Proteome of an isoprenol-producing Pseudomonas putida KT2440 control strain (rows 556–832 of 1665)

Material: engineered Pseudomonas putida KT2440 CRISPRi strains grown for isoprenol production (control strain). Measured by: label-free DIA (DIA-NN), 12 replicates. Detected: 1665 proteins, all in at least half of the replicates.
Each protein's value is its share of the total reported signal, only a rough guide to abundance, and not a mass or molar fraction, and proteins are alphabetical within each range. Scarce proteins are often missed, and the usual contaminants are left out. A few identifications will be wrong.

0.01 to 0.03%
Symbol	Protein name
aapP	General amino acid ABC transporter, ATP-binding protein
acdA	Acyl-CoA dehydrogenase
algC	Phosphomannomutase/phosphoglucomutase
amgK	N-acetylmuramate/N-acetylglucosamine kinase
anr	Transcriptional regulator Anr
apt	Adenine phosphoribosyltransferase
aruG	Arginine N-succinyltransferase
astD	N-succinylglutamate 5-semialdehyde dehydrogenase
betB	Betaine aldehyde dehydrogenase
braF	Branched-chain amino acid ABC transporter, ATP-binding protein
ccoP-2	Cbb3-type cytochrome c oxidase subunit
cheB1	Protein-glutamate methylesterase/protein-glutamine glutaminase of group 1 operon
cheR2	Chemotaxis protein methyltransferase Cher2
cheY	Chemotaxis protein CheY
cheZ	Protein phosphatase CheZ
cmpX	CmpX protein
coaBC	Phosphopantothenoylcysteine decarboxylase/phosphopantothenate--cysteine ligase
crc	Catabolite repression control protein
cysG	Siroheme synthase
dadA2	D-amino acid dehydrogenase 2
darP	Dual-action ribosomal maturation protein DarP
dbpA	ATP-dependent RNA helicase DbpA
def1	Peptide deformylase 1
dnaA	Chromosomal replication initiator protein DnaA
elbB	Enhancing lycopene biosynthesis protein 2
era	GTPase Era
fabF	3-oxoacyl-[acyl-carrier-protein] synthase 2
fabZ	3-hydroxyacyl-[acyl-carrier-protein] dehydratase FabZ
fadA	3-ketoacyl-CoA thiolase
fadB1x	Enoyl-CoA hydratase/isomerase FadB1x
fadD	Long-chain-fatty-acid-CoA ligase
fleN	Site-determining protein
flgL	Flagellar hook-associated protein FlgL
fmt	Methionyl-tRNA formyltransferase
folP	Dihydropteroate synthase
fruK	Phosphofructokinase
fumC	Fumarate hydratase class II
gcvH2	Glycine cleavage system H protein 2
glmS	Glutamine--fructose-6-phosphate aminotransferase [isomerizing]
glnD	Bifunctional uridylyltransferase/uridylyl-removing enzyme
glnE	Bifunctional glutamine synthetase adenylyltransferase/adenylyl-removing enzyme
gloA	Lactoylglutathione lyase
glpE	Thiosulfate sulfurtransferase GlpE
glpK	Glycerol kinase
gltR-2	DNA-binding response regulator GltR
gor	Glutathione reductase
gpsA	Glycerol-3-phosphate dehydrogenase [NAD(P)+]
greA	Transcription elongation factor GreA
gshB	Glutathione synthetase
hemE	Uroporphyrinogen decarboxylase
hemF	Oxygen-dependent coproporphyrinogen-III oxidase
hexR	HTH-type transcriptional regulator HexR
hflX	GTPase HflX
hisH	Imidazole glycerol phosphate synthase subunit HisH
hrpA	ATP-dependent helicase HrpA
hsdM	Type I restriction-modification system, M subunit
hupA	DNA-binding protein HU-alpha
ihfA	Integration host factor subunit alpha
iscU	Iron-sulfur cluster assembly scaffold protein IscU
ispH	4-hydroxy-3-methylbut-2-enyl diphosphate reductase
kdsA1	2-dehydro-3-deoxyphosphooctonate aldolase 1
kdsA2	2-dehydro-3-deoxyphosphooctonate aldolase 2
kdsB	3-deoxy-manno-octulosonate cytidylyltransferase
ligA	DNA ligase
lipA	Lipoyl synthase
lolA	Outer-membrane lipoprotein carrier protein
lpxA	Acyl-[acyl-carrier-protein]--UDP-N-acetylglucosamine O-acyltransferase
metR-1	Transcriptional activator MetR
metY	O-acetylhomoserine sulfhydrylase
mfd	Transcription-repair-coupling factor
minE	Cell division topological specificity factor
mnmA	tRNA-specific 2-thiouridylase MnmA
moaB-1	Molybdenum cofactor biosynthesis protein B
moaC	Cyclic pyranopterin monophosphate synthase
mpl	UDP-N-acetylmuramate:L-alanyl-gamma-D-glutamyl-meso-diaminopimelate ligase
msbA	ATP-dependent lipid A-core flippase
murC	UDP-N-acetylmuramate--L-alanine ligase
murD	UDP-N-acetylmuramoylalanine--D-glutamate ligase
murE	UDP-N-acetylmuramoyl-L-alanyl-D-glutamate--2,6-diaminopimelate ligase
murF	UDP-N-acetylmuramoyl-tripeptide--D-alanyl-D-alanine ligase
mutS	DNA mismatch repair protein MutS
nadC	Nicotinate-nucleotide pyrophosphorylase
nadK	NAD kinase
nagZ	Beta-hexosaminidase
nrdB	Ribonucleoside-diphosphate reductase subunit beta
nspC	Carboxynorspermidine/carboxyspermidine decarboxylase
ntrB	Histidine kinase
nuoE	NADH dehydrogenase I, E subunit
nuoL	NADH dehydrogenase I, L subunit
ohr	Organic hydroperoxide resistance protein
omlA	Outer membrane protein assembly factor BamE
opgG	Glucans biosynthesis protein G
parB	Probable chromosome-partitioning protein ParB
parE	DNA topoisomerase 4 subunit B
pcnB	Poly(A) polymerase I
pdxJ	Pyridoxine 5'-phosphate synthase
pfrA	Transcriptional regulator PfrA
phaJ1	Enoyl-CoA hydratase, R-specific
pheA	Chorismate mutase/prephenate dehydratase
phnA	PhnA protein
pip	Proline iminopeptidase
potF-1	Putrescine ABC transporter, periplasmic putrescine-binding protein
ppnP	Pyrimidine/purine nucleoside phosphorylase
ppx	Exopolyphosphatase
PP_0017	Transcriptional regulator MvaT, P16 subunit, putative
PP_0018	TIGR04255 family protein
PP_0116	Lipoprotein, putative
PP_0167	Toxin secretion ATP-binding protein
PP_0202	CBS domain protein
PP_0227	Cysteine ABC transporter, periplasmic cysteine-binding protein, putative
PP_0245	S1 RNA binding domain protein
PP_0347	Serine/threonine protein kinase
PP_0354	CBS domain protein
PP_0370	Acyl-CoA dehydrogenase family protein
PP_0375	Prolyl oligopeptidase family protein
PP_0550	NAD(P)-binding domain-containing protein
PP_0584	Methyl-accepting chemotaxis transducer
PP_0591	Adenine deaminase
PP_0596	Beta-alanine--pyruvate transaminase
PP_0657	Amino acid ABC transporter, periplasmic amino acid-binding protein, putative
PP_0658	Homocysteine S-methyltransferase family protein
PP_0693	Chromosome partitioning protein ParA
PP_0712	ADP/GDP-polyphosphate phosphotransferase
PP_0750	Aminopeptidase
PP_0766	DUF1329 domain-containing protein
PP_0824	Phosphate ABC transporter, periplasmic phosphate-binding protein, putative
PP_0855	Ancillary SecYEG translocon subunit
PP_0888	Response regulator
PP_0893	ThiJ/PfpI family protein
PP_0909	Imelysin-like domain-containing protein
PP_0957	Arabinose 5-phosphate isomerase
PP_0998	DUF5064 domain-containing protein
PP_1017	Sugar ABC transporter, permease protein
PP_1069	Amino acid ABC transporter, permease protein
PP_1070	Amino acid ABC transporter, permease protein
PP_1098	ATP-binding protein, Mrp/Nbp35 family
PP_1121	OmpA family protein
PP_1134	FAD-dependent protein C-terminal domain-containing protein
PP_1207	HIT domain-containing protein
PP_1230	DUF945 domain-containing protein
PP_1236	Glycine cleavage system transcriptional repressor, putative
PP_1246	Conserved domain protein
PP_1261	D-isomer specific 2-hydroxyacid dehydrogenase family protein
PP_1309	Z-ring associated protein G
PP_1314	Oxidoreductase, aldo/keto reductase family
PP_1322	Lipoprotein, putative
PP_1352	Nucleotide-binding protein PP_1352
PP_1353	Small-conductance mechanosensitive channel
PP_1423	tRNA-modifying protein YgfZ
PP_1476	YaeQ family protein
PP_1481	Betaine aldehyde dehydrogenase, putative
PP_1646	Thioredoxin, putative
PP_1666	DUF2066 domain-containing protein
PP_1720	Alcohol dehydrogenase, zinc-containing
PP_1726	ABC transporter, periplasmic binding protein
PP_1738	Serine/threonine protein kinase
PP_1752	Polyphosphate kinase-2-related domain-containing protein
PP_1763	Oxidoreductase, short chain dehydrogenase/reductase family
PP_1789	Hydrolase, haloacid dehalogenase-like family
PP_1826	Hydrolase, isochorismatase family
PP_1845	Enoyl-CoA hydratase/isomerase family protein
PP_1908	Peptidase, putative
PP_1987	Methlytransferase, UbiE/COQ5 family
PP_2094	Nitrate-binding protein NasS, putative
PP_2099	DUF469 domain-containing protein
PP_2132	Universal stress protein
PP_2144	Transcriptional regulator, TetR family
PP_2152	Glycerophosphoryl diester phosphodiesterase, putative
PP_2187	Universal stress protein family
PP_2189	DUF883 domain-containing protein
PP_2238	Peptidase, M24 family protein
PP_2310	Methyl-accepting chemotaxis transducer
PP_2320	L,D-TPase catalytic domain-containing protein
PP_2331	Inactive transglutaminase fused to 7 transmembrane helices
PP_2356	Phytochrome family protein, putative
PP_2364	Peptidase M14 domain-containing protein
PP_2370	DUF934 domain-containing protein
PP_2396	DUF4174 domain-containing protein
PP_2442	UPF0502 protein PP_2442
PP_2663	GfdT protein
PP_2685	Peptidase
PP_2791	Aminoglycoside phosphotransferase
PP_2793	Acyl-CoA dehydrogenase family protein
PP_2907	DNA-binding response regulator
PP_2933	Glutathione S-transferase family protein
PP_3019	Carbon-nitrogen hydrolase family protein
PP_3095	Chaperone-associated ATPase, putative
PP_3145	DUF3313 domain-containing protein
PP_3248	Dyp-type peroxidase family protein
PP_3316	Chaperone-associated ATPase, putative
PP_3382	Gluconate dehydrogenase cytochrome c subunit, putative
PP_3383	Gluconate dehydrogenase, putative
PP_3384	Gluconate 2-dehydrogenase gamma subunit
PP_3431	ThiJ/PfpI family protein
PP_3496	Endoribonuclease L-PSP
PP_3611	Uncharacterized protein
PP_3620	Cofactor of beta-methylthiolation of ribosomal protein S12
PP_3649	Transcriptional regulator, GntR family
PP_3742	Glutathione S-transferase family protein
PP_3922	SohB protein, peptidase U7 family
PP_4017	JmjC domain-containing protein
PP_4198	OmpA family protein
PP_4283	Transcriptional regulator, GntR family
PP_4305	Periplasmic thiosulfate-binding protein
PP_4315	Phenazine biosynthesis protein, PhzF family
PP_4379	3-oxoacyl-(Acyl-carrier-protein) synthase III
PP_4448	Helicase HerA central domain-containing protein
PP_4499	Sua5/YciO/YrdC/YwlC family protein
PP_4570	Aspartyl/asparaginy/proline hydroxylase domain-containing protein
PP_4573	ATPase, AAA family
PP_4583	Peptidase, putative
PP_4620	Fumarylacetoacetase
PP_4639	CobW/P47K family protein
PP_4646	Ferredoxin--NADP+ reductase, putative
PP_4682	Lipoprotein, putative
PP_4692	Aminotransferase, class I
PP_4696	Nitrogen regulation protein NR(I)
PP_4770	DUF2076 domain-containing protein
PP_4776	Transcriptional regulator, AsnC family
PP_4817	MaoC domain protein
PP_4862	Oxidoreductase, short chain dehydrogenase/reductase family
PP_4870	Azurin
PP_4881	Iron ABC transporter, periplasmic iron-binding protein, putative
PP_4898	tRNA threonylcarbamoyladenosine biosynthesis protein TsaE
PP_4910	Histidine kinase
PP_4919	MutT/nudix family protein
PP_4931	FAD dependent oxidoreductase domain-containing protein
PP_4937	Toluene tolerance protein
PP_4938	Glycosyl transferase, putative
PP_5084	Penicillin-binding protein
PP_5127	Ribosomal RNA large subunit methyltransferase I
PP_5156	DUF4399 domain-containing protein
PP_5182	Aminotransferase, class III
PP_5184	Glutamine synthetase, putative
PP_5201	UPF0149 protein PP_5201
PP_5231	Hydrolase, haloacid dehalogenase-like family
PP_5278	Aldehyde dehydrogenase family protein
PP_5283	Periplasmic dipeptide-binding protein, putative
PP_5295	YicC family protein
PP_5304	Lipoprotein, putative
PP_5309	Transcriptional regulator, LysR family
PP_5311	Signal transduction protein
PP_5324	Response regulator
PP_5365	Cyclopropane-fatty-acyl-phospholipid synthase, putative
pqqD1	PqqA binding protein 1
prfC	Peptide chain release factor 3
ptxS	HTH-type transcriptional regulator PtxS
purE	N5-carboxyaminoimidazole ribonucleotide mutase
purK	N5-carboxyaminoimidazole ribonucleotide synthase
rbfA	Ribosome-binding factor A
recN	DNA repair protein RecN
rhdA-2	Sulfurtransferase
rlmB	23S rRNA (guanosine-2'-O-)-methyltransferase RlmB
rlmL	Ribosomal RNA large subunit methyltransferase K/L
rmd	Oxidoreductase Rmd
rmlD	dTDP-4-dehydrorhamnose reductase
rpiA	Ribose-5-phosphate isomerase A
rpoN	RNA polymerase sigma-54 factor
rpoZ	DNA-directed RNA polymerase subunit omega
rsmH	Ribosomal RNA small subunit methyltransferase H
rsmI	Ribosomal RNA small subunit methyltransferase I
secF	Protein-export membrane protein SecF
thiG	Thiazole synthase
tldD	TldD protein
tolQ	Biopolymer transport protein TolQ
trmA	tRNA/tmRNA (uracil-C(5))-methyltransferase
trpG	Anthranilate synthase, component II
trx-1	Thioredoxin
ttgA	Probable efflux pump periplasmic linker TtgA
ttgB	Probable efflux pump membrane transporter TtgB
ttgC	Probable efflux pump outer membrane protein TtgC
ubiD	3-octaprenyl-4-hydroxybenzoate carboxy-lyase
ubiE	Ubiquinone/menaquinone biosynthesis C-methyltransferase UbiE
upp	Uracil phosphoribosyltransferase
ureG	Urease accessory protein UreG
uvrB	UvrABC system protein B
xdhB	Xanthine dehydrogenase, XdhB subunit